Protein abundance in untreated human SK-BR-3 breast cancer cells (rows 1–405 of 3246)

SK-BR-3 is a HER2-amplified human breast adenocarcinoma cell line that is widely used to study HER2-targeted drugs. These cells were grown in RPMI-1640 medium with fetal bovine serum and left untreated for 48 h as the control for a drug experiment. Whole-cell lysates were digested with trypsin and measured by label-free LC-MS/MS.

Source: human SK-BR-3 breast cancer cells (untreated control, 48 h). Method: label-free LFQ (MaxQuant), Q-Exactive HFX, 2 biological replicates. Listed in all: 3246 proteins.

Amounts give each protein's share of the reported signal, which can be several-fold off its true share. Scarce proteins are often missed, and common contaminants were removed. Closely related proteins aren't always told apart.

Histone H2B type F-S (H2BC12L/H2BC13/H2BC14/…) [P57053]: 2.5%; Histone H2A type 1-J (H2AC14/H2AC12/H2AC18/…) [Q99878]: 2.4%; Glyceraldehyde-3-phosphate dehydrogenase (GAPDH) [P04406]: 1.7%; Actin, cytoplasmic 2 (ACTG1) [P63261]: 1.5%; Histone H4 (H4C1) [P62805]: 1.4%; Elongation factor 1-alpha 1 (EEF1A1/EEF1A1P5) [P68104]: 1.3%; Peptidyl-prolyl cis-trans isomerase A (PPIA) [P62937]: 1.3%; Tubulin alpha-1B chain (TUBA1B) [P68363]: 1.1%; Tubulin beta-4B chain (TUBB4B/TUBB4A) [P68371]: 0.99%; Alpha-enolase (ENO1) [P06733]: 0.98%; Dehydrogenase/reductase SDR family member 2, mitochondrial (DHRS2) [Q13268]: 0.95%; Fatty acid synthase (FASN) [P49327]: 0.93%; Heat shock protein HSP 90-beta (HSP90AB1) [P08238]: 0.93%; Keratin, type I cytoskeletal 19 (KRT19) [P08727]: 0.8%; Histone H3.2 (H3C15) [Q71DI3]: 0.73%; Histone H1.3 (H1-3) [P16402]: 0.7%; Tubulin beta chain (TUBB) [P07437]: 0.59%; Actin, cytoplasmic 1 (ACTB) [P60709]: 0.57%; Keratin, type II cytoskeletal 8 (KRT8) [P05787]: 0.55%; Ubiquitin-ribosomal protein eS31 fusion protein (RPS27A/UBC) [P62979]: 0.54%; Keratin, type II cytoskeletal 7 (KRT7) [P08729]: 0.54%; Peroxiredoxin-1 (PRDX1) [Q06830]: 0.48%; Thymosin beta-10 (TMSB10) [P63313]: 0.48%; Fructose-bisphosphate aldolase A (ALDOA) [P04075]: 0.48%; Macrophage migration inhibitory factor (MIF) [P14174]: 0.47%; Heat shock cognate 71 kDa protein (HSPA8) [P11142]: 0.47%; Cofilin-1 (CFL1) [P23528]: 0.44%; Malate dehydrogenase, mitochondrial (MDH2) [P40926]: 0.42%; Triosephosphate isomerase (TPI1) [P60174]: 0.41%; Heat shock protein HSP 90-alpha (HSP90AA1) [P07900]: 0.4%.
Endophilin-B2 (SH3GLB2) [Q9NR46]: 0.38%; 14-3-3 protein epsilon (YWHAE) [P62258]: 0.38%; Nucleophosmin (NPM1) [P06748]: 0.37%; Large ribosomal subunit protein P1 (RPLP1) [P05386]: 0.37%; L-lactate dehydrogenase A chain (LDHA) [P00338]: 0.36%; 60 kDa heat shock protein, mitochondrial (HSPD1) [P10809]: 0.36%; Elongation factor 2 (EEF2) [P13639]: 0.36%; Pyruvate kinase PKM (PKM) [P14618]: 0.35%; Heterogeneous nuclear ribonucleoproteins A2/B1 (HNRNPA2B1) [P22626]: 0.31%; Nucleoside diphosphate kinase B (NME2) [P22392]: 0.3%; Large ribosomal subunit protein P2 (RPLP2) [P05387]: 0.29%; Histone H2A.V (H2AZ2/H2AZ1) [Q71UI9]: 0.29%; Small ribosomal subunit protein eS12 (RPS12) [P25398]: 0.29%; ADP/ATP translocase 3 (SLC25A6) [P12236]: 0.28%; Calmodulin-3 (CALM3/CALM2/CALM1) [P0DP25]: 0.27%; 14-3-3 protein beta/alpha (YWHAB) [P31946]: 0.27%; Small ribosomal subunit protein uS7 (RPS5) [P46782]: 0.27%; Heterogeneous nuclear ribonucleoprotein A1 (HNRNPA1/HNRNPA1L2/HNRNPA1L3) [P09651]: 0.27%; Glutathione S-transferase kappa 1 (GSTK1) [Q9Y2Q3]: 0.26%; Small ribosomal subunit protein uS2 (RPSA) [P08865]: 0.26%; Prothymosin alpha (PTMA) [P06454]: 0.25%; Epiplakin (EPPK1) [P58107]: 0.25%; Thioredoxin (TXN) [P10599]: 0.25%; Phosphoglycerate kinase 1 (PGK1) [P00558]: 0.24%; Heterogeneous nuclear ribonucleoprotein K (HNRNPK) [P61978]: 0.24%; Tubulin beta-8 chain (TUBB8) [Q3ZCM7]: 0.24%; Transgelin-2 (TAGLN2) [P37802]: 0.24%; Histone H2AX (H2AX/H2AC1) [P16104]: 0.23%; Profilin-1 (PFN1) [P07737]: 0.21%; ATP synthase F(1) complex subunit beta, mitochondrial (ATP5F1B) [P06576]: 0.21%.
Transketolase (TKT) [P29401]: 0.21%; Nucleolin (NCL) [P19338]: 0.21%; Histone H1.5 (H1-5) [P16401]: 0.21%; 14-3-3 protein zeta/delta (YWHAZ) [P63104]: 0.21%; Protein SET (SET/SETSIP) [Q01105]: 0.21%; Destrin (DSTN) [P60981]: 0.2%; Glucose-6-phosphate isomerase (GPI) [P06744]: 0.2%; Creatine kinase U-type, mitochondrial (CKMT1A) [P12532]: 0.19%; Rho GDP-dissociation inhibitor 1 (ARHGDIA) [P52565]: 0.19%; 10 kDa heat shock protein, mitochondrial (HSPE1) [P61604]: 0.19%; Protein S100-A11 (S100A11) [P31949]: 0.19%; Exportin-2 (CSE1L) [P55060]: 0.18%; Neuroblast differentiation-associated protein AHNAK (AHNAK) [Q09666]: 0.18%; Stress-70 protein, mitochondrial (HSPA9) [P38646]: 0.18%; ADP/ATP translocase 2 (SLC25A5) [P05141]: 0.18%; Poly(rC)-binding protein 1 (PCBP1) [Q15365]: 0.18%; Heterogeneous nuclear ribonucleoprotein U (HNRNPU) [Q00839]: 0.18%; Elongation factor 1-beta (EEF1B2) [P24534]: 0.18%; Large ribosomal subunit protein eL22 (RPL22) [P35268]: 0.17%; Peroxiredoxin-6 (PRDX6) [P30041]: 0.17%; Small ribosomal subunit protein eS7 (RPS7) [P62081]: 0.17%; Myosin-9 (MYH9) [P35579]: 0.17%; Protein S100-A6 (S100A6) [P06703]: 0.17%; Keratin, type I cytoskeletal 18 (KRT18) [P05783]: 0.17%; Heat shock protein beta-1 (HSPB1) [P04792]: 0.17%; Small ribosomal subunit protein eS1 (RPS3A) [P61247]: 0.17%; NAD(P)H dehydrogenase [quinone] 1 (NQO1) [P15559]: 0.17%; Chromobox protein homolog 3 (CBX3) [Q13185]: 0.16%; Large ribosomal subunit protein uL10 (RPLP0/RPLP0P6) [P05388]: 0.16%; Plectin (PLEC) [Q15149]: 0.16%.
Heterogeneous nuclear ribonucleoprotein C (HNRNPC) [G3V4C1]: 0.16%; DNA (cytosine-5)-methyltransferase 1 (DNMT1) [P26358]: 0.16%; Histone H2B type 2-E (H2BC21/H2BC3/H2BC17/…) [Q16778]: 0.16%; Y-box-binding protein 1 (YBX1) [P67809]: 0.16%; Tropomyosin 3 (TPM3) [A0A087WWU8]: 0.16%; Cathepsin D (CTSD) [P07339]: 0.15%; Tubulin alpha-1C chain (TUBA1C) [Q9BQE3]: 0.15%; Calnexin (CANX) [P27824]: 0.15%; Serine/arginine-rich splicing factor 7 (SRSF7) [Q16629]: 0.15%; Small ribosomal subunit protein uS15 (RPS13) [P62277]: 0.15%; Elongation factor 1-delta (EEF1D) [P29692]: 0.15%; Protein S100-P (S100P) [P25815]: 0.15%; Barrier-to-autointegration factor (BANF1) [O75531]: 0.15%; Heat shock 70 kDa protein 1B (HSPA1B/HSPA1A) [P0DMV9]: 0.15%; Heterogeneous nuclear ribonucleoprotein H (HNRNPH1) [P31943]: 0.15%; Tumor protein D52 (TPD52) [P55327]: 0.15%; Small ribosomal subunit protein eS8 (RPS8) [P62241]: 0.15%; Epidermal growth factor receptor kinase substrate 8-like protein 2 (EPS8L2) [Q9H6S3]: 0.14%; Protein S100-A14 (S100A14) [Q9HCY8]: 0.14%; Protein disulfide-isomerase (P4HB) [P07237]: 0.14%; Protein S100-A16 (S100A16) [Q96FQ6]: 0.14%; Argininosuccinate synthase (ASS1) [P00966]: 0.14%; ATP synthase F(1) complex subunit alpha, mitochondrial (ATP5F1A) [P25705]: 0.14%; Histone H3-7 (H3-7) [Q5TEC6]: 0.14%; GTP-binding nuclear protein Ran (RAN) [P62826]: 0.14%; L-xylulose reductase (DCXR) [Q7Z4W1]: 0.14%; 14-3-3 protein theta (YWHAQ) [P27348]: 0.14%; ATP-citrate synthase (ACLY) [P53396]: 0.14%; Large ribosomal subunit protein uL14 (RPL23) [P62829]: 0.13%; Prelamin-A/C (LMNA) [P02545]: 0.13%.
Ubiquitin-like modifier-activating enzyme 1 (UBA1) [P22314]: 0.13%; Large ribosomal subunit protein eL31 (RPL31) [P62899]: 0.13%; Protein disulfide-isomerase A3 (PDIA3) [P30101]: 0.13%; Eukaryotic initiation factor 4A-I (EIF4A1) [P60842]: 0.13%; Heterogeneous nuclear ribonucleoprotein F (HNRNPF) [P52597]: 0.13%; Small ribosomal subunit protein uS13 (RPS18) [P62269]: 0.13%; Elongation factor Tu, mitochondrial (TUFM) [P49411]: 0.13%; Rab GDP dissociation inhibitor beta (GDI2) [P50395]: 0.13%; Heterogeneous nuclear ribonucleoprotein D0 (HNRNPD) [Q14103]: 0.13%; Large ribosomal subunit protein uL4 (RPL4) [P36578]: 0.12%; Ras-related protein Rab-1A (RAB1A) [P62820]: 0.12%; L-lactate dehydrogenase B chain (LDHB) [P07195]: 0.12%; Superoxide dismutase [Cu-Zn] (SOD1) [P00441]: 0.12%; Large ribosomal subunit protein uL11 (RPL12) [P30050]: 0.12%; Small ribosomal subunit protein eS10 (RPS10/RPS10P5) [P46783]: 0.12%; Small ribosomal subunit protein eS21 (RPS21) [P63220]: 0.12%; Small ribosomal subunit protein eS4, X isoform (RPS4X) [P62701]: 0.12%; Fructose-bisphosphate aldolase C (ALDOC) [P09972]: 0.12%; Small ribosomal subunit protein uS3 (RPS3) [P23396]: 0.12%; Small ribosomal subunit protein eS17 (RPS17) [P08708]: 0.12%; Sushi domain-containing protein 2 (SUSD2) [Q9UGT4]: 0.12%; ATP-dependent RNA helicase SUPV3L1, mitochondrial (SUPV3L1) [Q8IYB8]: 0.12%; Non-selective voltage-gated ion channel VDAC2 (VDAC2) [P45880]: 0.12%; Annexin A5 (ANXA5) [P08758]: 0.12%; Large ribosomal subunit protein uL3 (RPL3) [P39023]: 0.12%; Elongation factor 1-gamma (EEF1G) [P26641]: 0.12%; Ubiquitin-conjugating enzyme E2 L3 (UBE2L3/UBE2L5) [P68036]: 0.12%; Stress-induced-phosphoprotein 1 (STIP1) [P31948]: 0.12%; Hydroxyacyl-coenzyme A dehydrogenase, mitochondrial (HADH) [Q16836]: 0.12%; Acidic leucine-rich nuclear phosphoprotein 32 family member A (ANP32A) [P39687]: 0.12%.
Small ribosomal subunit protein uS10 (RPS20) [P60866]: 0.11%; Cytochrome c (CYCS) [P99999]: 0.11%; Peroxiredoxin-2 (PRDX2) [P32119]: 0.11%; Myosin light polypeptide 6 (MYL6) [P60660]: 0.11%; Copper chaperone for superoxide dismutase (CCS) [O14618]: 0.11%; T-complex protein 1 subunit delta (CCT4) [P50991]: 0.11%; Parkinson disease protein 7 (PARK7) [Q99497]: 0.11%; Ubiquitin-like FUBI-ribosomal protein eS30 fusion protein (FAU) [P62861]: 0.11%; Large ribosomal subunit protein uL23 (RPL23A) [P62750]: 0.11%; Large ribosomal subunit protein eL13 (RPL13) [P26373]: 0.11%; DNA repair nuclease/redox regulator APEX1 (APEX1) [P27695]: 0.11%; ADP-ribosylation factor 4 (ARF4) [P18085]: 0.11%; Annexin A2 (ANXA2/ANXA2P2) [P07355]: 0.11%; D-dopachrome decarboxylase (DDT/DDTL) [P30046]: 0.11%; Endoplasmic reticulum chaperone BiP (HSPA5) [P11021]: 0.11%; Small ribosomal subunit protein uS5 (RPS2) [P15880]: 0.11%; Alpha-actinin-4 (ACTN4) [O43707]: 0.11%; Peroxiredoxin-5, mitochondrial (PRDX5) [P30044]: 0.11%; Ras-related protein Rab-6A (RAB6A) [P20340]: 0.11%; Small ribosomal subunit protein eS25 (RPS25) [P62851]: 0.11%; Citrate synthase, mitochondrial (CS) [O75390]: 0.11%; Glucose-6-phosphate 1-dehydrogenase (G6PD) [P11413]: 0.1%; Purine nucleoside phosphorylase (PNP) [P00491]: 0.1%; T-complex protein 1 subunit epsilon (CCT5) [P48643]: 0.1%; Small ribosomal subunit protein uS11 (RPS14) [P62263]: 0.1%; Large ribosomal subunit protein eL14 (RPL14) [P50914]: 0.1%; Cysteine-rich protein 2 (CRIP2) [P52943]: 0.1%; T-complex protein 1 subunit eta (CCT7) [Q99832]: 0.1%; Ras-related protein Rab-10 (RAB10) [P61026]: 0.1%; Ezrin (EZR) [P15311]: 0.1%.
Catechol O-methyltransferase (COMT) [P21964]: 0.1%; Mitochondrial dicarboxylate carrier (B4DLN1): 0.1%; Complement component 1 Q subcomponent-binding protein, mitochondrial (C1QBP) [Q07021]: 0.1%; Transitional endoplasmic reticulum ATPase (VCP) [P55072]: 0.1%; Small ribosomal subunit protein eS24 (RPS24) [P62847]: 0.1%; Phosphoglycerate mutase 1 (PGAM1) [P18669]: 0.1%; Heterogeneous nuclear ribonucleoprotein M (HNRNPM) [P52272]: 0.1%; Peptidyl-prolyl cis-trans isomerase B (PPIB) [P23284]: 0.1%; Pre-mRNA-splicing factor RBM22 (RBM22) [Q9NW64]: 0.1%; Ras-related protein Rab-5C (RAB5C) [P51148]: 0.1%; 3-hydroxyacyl-CoA dehydrogenase type-2 (HSD17B10) [Q99714]: 0.099%; Aspartate aminotransferase, mitochondrial (GOT2) [P00505]: 0.099%; Large ribosomal subunit protein uL1 (RPL10A) [P62906]: 0.099%; Large ribosomal subunit protein eL18 (RPL18) [Q07020]: 0.099%; Annexin A6 (ANXA6) [P08133]: 0.098%; Eukaryotic translation initiation factor 1 (EIF1) [P41567]: 0.098%; Large ribosomal subunit protein uL2 (RPL8) [P62917]: 0.097%; Enhancer of rudimentary homolog (ERH) [P84090]: 0.096%; Small ribosomal subunit protein eS6 (RPS6) [P62753]: 0.096%; 40S ribosomal protein S15a (RPS15A) [I3L246]: 0.095%; SERPINE1 mRNA-binding protein 1 (SERBP1) [Q8NC51]: 0.095%; Large ribosomal subunit protein eL24 (RPL24) [P83731]: 0.095%; Large ribosomal subunit protein eL27 (RPL27) [P61353]: 0.094%; Inorganic pyrophosphatase (PPA1) [Q15181]: 0.094%; Protein MAL2 (MAL2) [Q969L2]: 0.094%; Thioredoxin-dependent peroxide reductase, mitochondrial (PRDX3) [P30048]: 0.094%; Small ribosomal subunit protein eS19 (RPS19) [P39019]: 0.094%; T-complex protein 1 subunit gamma (CCT3) [P49368]: 0.094%; Small ribosomal subunit protein uS9 (RPS16) [P62249]: 0.092%; Malate dehydrogenase, cytoplasmic (MDH1) [P40925]: 0.092%.
Eukaryotic translation initiation factor 5A-1 (EIF5A/EIF5AL1) [P63241]: 0.091%; Adenosylhomocysteinase (AHCY) [P23526]: 0.09%; Polypyrimidine tract-binding protein 1 (PTBP1) [P26599]: 0.09%; Derlin-1 (DERL1) [Q9BUN8]: 0.09%; 2,4-dienoyl-CoA reductase [(3E)-enoyl-CoA-producing], mitochondrial (DECR1) [Q16698]: 0.09%; T-complex protein 1 subunit beta (CCT2) [P78371]: 0.09%; Nascent polypeptide-associated complex subunit alpha (NACA) [Q13765]: 0.09%; ADP-ribosylation factor 1 (ARF1/ARF3) [P84077]: 0.09%; Large ribosomal subunit protein uL18 (RPL5) [P46777]: 0.09%; Probable ATP-dependent RNA helicase DDX17 (DDX17) [Q92841]: 0.09%; Small ribosomal subunit protein uS4 (RPS9) [P46781]: 0.089%; Endoplasmin (HSP90B1) [P14625]: 0.089%; Large ribosomal subunit protein uL5 (RPL11) [P62913]: 0.088%; Phosphatidylethanolamine-binding protein 1 (PEBP1) [P30086]: 0.088%; Large ribosomal subunit protein uL30 (RPL7) [P18124]: 0.088%; 14-3-3 protein gamma (YWHAG) [P61981]: 0.087%; Transaldolase (TALDO1) [P37837]: 0.087%; Bifunctional phosphoribosylaminoimidazole carboxylase/phosphoribosylaminoimidazole succinocarboxamide synthetase (PAICS) [P22234]: 0.087%; Large ribosomal subunit protein eL30 (RPL30) [P62888]: 0.087%; Dolichyl-diphosphooligosaccharide--protein glycosyltransferase subunit 2 (RPN2) [P04844]: 0.086%; Myosin regulatory light chain 12A (MYL12A/MYL12B/MYL9) [P19105]: 0.086%; Large ribosomal subunit protein uL22 (RPL17) [P18621]: 0.085%; Small ribosomal subunit protein RACK1 (RACK1) [P63244]: 0.085%; Filamin-B (FLNB) [O75369]: 0.084%; Large ribosomal subunit protein uL6 (RPL9) [P32969]: 0.084%; Translationally-controlled tumor protein (TPT1) [P13693]: 0.084%; Acyl carrier protein, mitochondrial (NDUFAB1) [O14561]: 0.084%; Palmitoyl-protein thioesterase 1 (PPT1) [P50897]: 0.084%; Prostaglandin E synthase 3 (PTGES3) [Q15185]: 0.083%; Dipeptidyl peptidase 2 (DPP7) [Q9UHL4]: 0.083%.
Acetyl-CoA acetyltransferase, mitochondrial (ACAT1) [P24752]: 0.082%; ADP-ribosylation factor 5 (ARF5) [P84085]: 0.082%; Carbonyl reductase [NADPH] 1 (CBR1) [P16152]: 0.081%; Hepatoma-derived growth factor (HDGF) [P51858]: 0.081%; High mobility group protein B1 (HMGB1/HMGB1P1) [P09429]: 0.081%; Protein NipSnap homolog 1 (NIPSNAP1) [Q9BPW8]: 0.08%; Heterogeneous nuclear ribonucleoprotein D-like (HNRNPDL) [O14979]: 0.08%; Calreticulin (CALR) [P27797]: 0.08%; Acyl-CoA-binding protein (DBI) [P07108]: 0.079%; Pogo transposable element with ZNF domain (POGZ) [Q7Z3K3]: 0.079%; Actin-related protein 3 (ACTR3) [P61158]: 0.079%; Eukaryotic translation initiation factor 6 (EIF6) [P56537]: 0.079%; T-complex protein 1 subunit zeta (CCT6A) [P40227]: 0.078%; Ornithine aminotransferase, mitochondrial (OAT) [P04181]: 0.077%; Non-selective voltage-gated ion channel VDAC1 (VDAC1) [P21796]: 0.077%; Vesicle-associated membrane protein-associated protein A (VAPA) [Q9P0L0]: 0.076%; Activator of 90 kDa heat shock protein ATPase homolog 1 (AHSA1) [O95433]: 0.076%; Importin subunit beta-1 (KPNB1) [Q14974]: 0.076%; Receptor tyrosine-protein kinase erbB-2 (ERBB2) [P04626]: 0.075%; Spliceosome RNA helicase DDX39B (DDX39B) [Q13838]: 0.074%; Eukaryotic initiation factor 4A-III (EIF4A3) [P38919]: 0.074%; Poly(rC)-binding protein 2 (PCBP2) [Q15366]: 0.074%; Heterogeneous nuclear ribonucleoprotein A/B (HNRNPAB) [Q99729]: 0.073%; Protein disulfide-isomerase A6 (PDIA6) [Q15084]: 0.072%; Splicing factor, proline- and glutamine-rich (SFPQ) [P23246]: 0.072%; T-complex protein 1 subunit alpha (TCP1) [P17987]: 0.072%; Proliferating cell nuclear antigen (PCNA) [P12004]: 0.071%; Aldo-keto reductase family 1 member A1 (AKR1A1) [P14550]: 0.071%; 3-ketoacyl-CoA thiolase, peroxisomal (ACAA1) [P09110]: 0.071%; Acetyl-CoA carboxylase 1 (ACACA) [Q13085]: 0.071%.
Large ribosomal subunit protein uL15 (RPL27A) [P46776]: 0.071%; Polyribonucleotide nucleotidyltransferase 1, mitochondrial (PNPT1) [Q8TCS8]: 0.07%; T-complex protein 1 subunit theta (CCT8) [P50990]: 0.07%; Nuclear envelope pore membrane protein POM 121 (POM121/POM121C) [Q96HA1]: 0.07%; Copper transport protein ATOX1 (ATOX1) [O00244]: 0.069%; Heterogeneous nuclear ribonucleoprotein A3 (HNRNPA3) [P51991]: 0.069%; Large ribosomal subunit protein uL16 (RPL10) [P27635]: 0.069%; Solute carrier family 25 member 3 (SLC25A3) [F8VVM2]: 0.069%; Cytochrome c oxidase subunit 5A, mitochondrial (COX5A) [P20674]: 0.069%; Cytosolic non-specific dipeptidase (CNDP2) [Q96KP4]: 0.069%; ATP-dependent RNA helicase DDX3X (DDX3X) [O00571]: 0.069%; Succinate dehydrogenase [ubiquinone] flavoprotein subunit, mitochondrial (SDHA) [P31040]: 0.069%; Fumarate hydratase, mitochondrial (FH) [P07954]: 0.068%; Large ribosomal subunit protein eL29 (RPL29) [P47914]: 0.068%; Small ribosomal subunit protein eS26 (RPS26/RPS26P11) [P62854]: 0.068%; Flavin reductase (NADPH) (BLVRB) [P30043]: 0.068%; Sodium/potassium-transporting ATPase subunit alpha-1 (ATP1A1) [P05023]: 0.068%; Staphylococcal nuclease domain-containing protein 1 (SND1) [Q7KZF4]: 0.068%; Obg-like ATPase 1 (OLA1) [Q9NTK5]: 0.067%; 14-3-3 protein sigma (SFN) [P31947]: 0.067%; Transcription factor BTF3 homolog 4 (BTF3L4) [Q96K17]: 0.067%; Large ribosomal subunit protein eL6 (RPL6) [Q02878]: 0.066%; X-ray repair cross-complementing protein 5 (XRCC5) [P13010]: 0.066%; Activated RNA polymerase II transcriptional coactivator p15 (SUB1) [P53999]: 0.066%; Trifunctional enzyme subunit alpha, mitochondrial (HADHA) [P40939]: 0.065%; Serine/threonine-protein phosphatase PP1-beta catalytic subunit (PPP1CB) [P62140]: 0.065%; Mitochondrial import receptor subunit TOM22 homolog (TOMM22) [Q9NS69]: 0.064%; 26S proteasome non-ATPase regulatory subunit 5 (PSMD5) [Q16401]: 0.064%; Ubiquitin-conjugating enzyme E2 N (UBE2N/UBE2NL) [P61088]: 0.064%; Proliferation-associated protein 2G4 (PA2G4) [Q9UQ80]: 0.064%.
Large ribosomal subunit protein eL36 (RPL36) [Q9Y3U8]: 0.064%; Large ribosomal subunit protein eL20 (RPL18A) [Q02543]: 0.064%; X-ray repair cross-complementing protein 6 (XRCC6) [P12956]: 0.064%; Peptidyl-prolyl cis-trans isomerase FKBP1A (FKBP1A) [P62942]: 0.063%; Small nuclear ribonucleoprotein E (SNRPE) [P62304]: 0.063%; Large ribosomal subunit protein eL15 (RPL15) [P61313]: 0.063%; Polyadenylate-binding protein 1 (PABPC1) [P11940]: 0.063%; Clathrin heavy chain 1 (CLTC) [Q00610]: 0.062%; Calcyclin-binding protein (CACYBP) [Q9HB71]: 0.062%; Adenine phosphoribosyltransferase (APRT) [P07741]: 0.062%; Pre-mRNA-processing factor 19 (PRPF19) [Q9UMS4]: 0.061%; Large ribosomal subunit protein eL19 (RPL19) [P84098]: 0.061%; Large ribosomal subunit protein uL13 (RPL13A/RPL13AP3) [P40429]: 0.061%; Peptidyl-prolyl cis-trans isomerase FKBP4 (FKBP4) [Q02790]: 0.06%; Galectin-1 (LGALS1) [P09382]: 0.06%; Copine-3 (CPNE3) [O75131]: 0.06%; Cytochrome b-c1 complex subunit 1, mitochondrial (UQCRC1) [P31930]: 0.059%; Small ribosomal subunit protein uS19 (RPS15) [P62841]: 0.059%; 6-phosphogluconate dehydrogenase, decarboxylating (PGD) [P52209]: 0.059%; Chloride intracellular channel protein 1 (CLIC1) [O00299]: 0.059%; Importin subunit alpha-1 (KPNA2) [P52292]: 0.058%; Thioredoxin domain-containing protein 5 (TXNDC5) [Q8NBS9]: 0.058%; Isocitrate dehydrogenase [NADP], mitochondrial (IDH2) [P48735]: 0.058%; Matrin-3 (MATR3) [P43243]: 0.058%; F-actin-capping protein subunit beta (CAPZB) [B1AK88]: 0.058%; Aldehyde dehydrogenase, mitochondrial (ALDH2) [P05091]: 0.057%; Mitochondrial carrier homolog 2 (MTCH2) [Q9Y6C9]: 0.057%; Nicotinamide phosphoribosyltransferase (NAMPT) [P43490]: 0.056%; Small ribosomal subunit protein uS12 (RPS23) [P62266]: 0.056%; Nucleosome assembly protein 1-like 1 (NAP1L1) [P55209]: 0.056%.
Ribonuclease inhibitor (RNH1) [P13489]: 0.056%; Glutamine--tRNA ligase (QARS1) [P47897]: 0.055%; Protein-L-isoaspartate(D-aspartate) O-methyltransferase (PCMT1) [P22061]: 0.055%; Small ubiquitin-related modifier 2 (SUMO2/SUMO4) [P61956]: 0.055%; Eukaryotic translation initiation factor 4H (EIF4H) [Q15056]: 0.055%; ATP-dependent RNA helicase A (DHX9) [Q08211]: 0.055%; Cytochrome b-c1 complex subunit 2, mitochondrial (UQCRC2) [P22695]: 0.055%; Mitochondrial import receptor subunit TOM40 homolog (TOMM40) [O96008]: 0.055%; Na(+)/H(+) exchange regulatory cofactor NHE-RF1 (NHERF1) [O14745]: 0.054%; Adenylyl cyclase-associated protein 1 (CAP1) [Q01518]: 0.054%; Large ribosomal subunit protein eL8 (RPL7A) [P62424]: 0.054%; Small ribosomal subunit protein eS27 (RPS27) [P42677]: 0.054%; Hsc70-interacting protein (ST13/ST13P5/ST13P4) [P50502]: 0.053%; Heat shock protein 75 kDa, mitochondrial (TRAP1) [Q12931]: 0.053%; Prohibitin 1 (PHB1) [P35232]: 0.053%; Dihydrolipoyl dehydrogenase, mitochondrial (DLD) [P09622]: 0.053%; Small ribosomal subunit protein uS17 (RPS11) [P62280]: 0.053%; Acidic leucine-rich nuclear phosphoprotein 32 family member B (ANP32B) [Q92688]: 0.053%; Large ribosomal subunit protein eL28 (RPL28) [P46779]: 0.052%; Small nuclear ribonucleoprotein Sm D1 (SNRPD1) [P62314]: 0.052%; Calpain small subunit 1 (CAPNS1) [P04632]: 0.052%; N-acetylneuraminate-9-phosphate synthase (NANS) [Q9NR45]: 0.052%; Histone-binding protein RBBP7 (RBBP7) [Q16576]: 0.052%; Vinculin (VCL) [P18206]: 0.052%; Eukaryotic translation initiation factor 2 subunit 3 (EIF2S3/EIF2S3B) [P41091]: 0.052%; NAD(P)H-hydrate epimerase (NAXE) [Q8NCW5]: 0.051%; Ras GTPase-activating protein-binding protein 1 (G3BP1) [Q13283]: 0.051%; Calponin-2 (CNN2) [Q99439]: 0.051%, detected in 1 of 2; Nicotinate-nucleotide pyrophosphorylase [carboxylating] (QPRT) [Q15274]: 0.05%; Adenosine kinase (ADK) [P55263]: 0.05%.
Transcription intermediary factor 1-beta (TRIM28) [Q13263]: 0.05%; Mitochondrial import receptor subunit TOM6 homolog (TOMM6) [Q96B49]: 0.05%; Serine/arginine-rich splicing factor 6 (SRSF6/SRSF4) [Q13247]: 0.05%; Glutathione S-transferase Mu 3 (GSTM3) [P21266]: 0.05%; Signal recognition particle 14 kDa protein (SRP14) [P37108]: 0.05%; Cytochrome c oxidase subunit 4 isoform 1, mitochondrial (COX4I1) [P13073]: 0.05%; Diablo IAP-binding mitochondrial protein (DIABLO) [Q9NR28]: 0.05%; Prohibitin-2 (PHB2) [Q99623]: 0.049%; Interleukin enhancer-binding factor 2 (ILF2) [Q12905]: 0.049%; Protein S100-A8 (S100A8) [P05109]: 0.049%; Methanethiol oxidase (SELENBP1) [Q13228]: 0.049%; DNA-dependent protein kinase catalytic subunit (PRKDC) [P78527]: 0.049%; UMP-CMP kinase (CMPK1) [P30085]: 0.049%; Large ribosomal subunit protein uL24 (RPL26/RPL26L1) [P61254]: 0.049%; Plakophilin-3 (PKP3) [Q9Y446]: 0.048%; Dihydrolipoyllysine-residue succinyltransferase component of 2-oxoglutarate dehydrogenase complex, mitochondrial (DLST) [P36957]: 0.048%; Membrane-associated progesterone receptor component 1 (PGRMC1) [O00264]: 0.048%; Thiosulfate:glutathione sulfurtransferase (TSTD1) [Q8NFU3]: 0.048%; Exportin-1 (XPO1) [O14980]: 0.048%; LIM domain and actin-binding protein 1 (LIMA1) [Q9UHB6]: 0.047%; Proteasome subunit alpha type-5 (PSMA5) [P28066]: 0.047%; Poly [ADP-ribose] polymerase 1 (PARP1) [P09874]: 0.047%; Transforming protein RhoA (RHOA) [P61586]: 0.047%; Amino acid transporter heavy chain SLC3A2 (SLC3A2) [P08195]: 0.047%; Ras GTPase-activating-like protein IQGAP1 (IQGAP1) [P46940]: 0.047%; E3 ubiquitin-protein ligase RNF213 (RNF213) [Q63HN8]: 0.047%; Adenylate kinase isoenzyme 1 (AK1) [P00568]: 0.046%; Vesicle-associated membrane protein-associated protein B/C (VAPB) [O95292]: 0.046%; Protein SEC13 homolog (SEC13) [P55735]: 0.046%; Neutral amino acid transporter B(0) (SLC1A5) [Q15758]: 0.046%.
Phosphomannomutase 2 (PMM2) [O15305]: 0.045%; RNA-binding protein FUS (FUS) [P35637]: 0.045%; F-actin-capping protein subunit alpha-2 (CAPZA2) [P47755]: 0.045%; Proteasome subunit beta type-2 (PSMB2) [P49721]: 0.045%; Cytochrome c oxidase subunit 2 (MT-CO2) [P00403]: 0.045%; ATP synthase F(1) complex subunit delta, mitochondrial (ATP5F1D) [P30049]: 0.045%; Enoyl-CoA hydratase, mitochondrial (ECHS1) [P30084]: 0.045%; Importin-5 (IPO5) [O00410]: 0.045%; 14 kDa phosphohistidine phosphatase (PHPT1) [Q9NRX4]: 0.045%; Ras-related protein Rab-3A (RAB3A) [P20336]: 0.045%; Nucleolar transcription factor 1 (UBTF) [P17480]: 0.044%; Inosine-5'-monophosphate dehydrogenase 2 (IMPDH2) [P12268]: 0.044%; Aconitate hydratase, mitochondrial (ACO2) [Q99798]: 0.044%; Large ribosomal subunit protein eL21 (RPL21) [P46778]: 0.044%; Heterogeneous nuclear ribonucleoprotein Q (SYNCRIP) [O60506]: 0.044%.

Histones, glycolytic enzymes such as GAPDH and alpha-enolase, actin, tubulin and translation elongation factors are among the most abundant proteins, as expected for a proliferating cultured line. Keratins 7, 8 and 19 reflect the luminal epithelial origin of the cells. Fatty acid synthase and the mitochondrial reductase DHRS2 also rank high, which fits the strong lipogenic phenotype of HER2-driven breast cancer cells.